RHTO_01443, Peptide alpha-N-acetyltransferase in Rhodotorula toruloides

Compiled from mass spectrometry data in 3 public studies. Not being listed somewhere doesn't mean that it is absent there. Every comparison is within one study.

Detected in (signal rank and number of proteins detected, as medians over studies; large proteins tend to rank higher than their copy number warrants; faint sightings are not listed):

cultured cells: #980 of 2800 (3 studies, 920 to 1400)

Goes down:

120 h stationary phase vs 48 h exponential phase, in Rhodotorula toruloides cells grown on xylose in batch bioreactors: 1.7x (n=3)
168 h late stationary phase vs 48 h exponential phase, in Rhodotorula toruloides cells grown on xylose in batch bioreactors: 1.8x (n=3)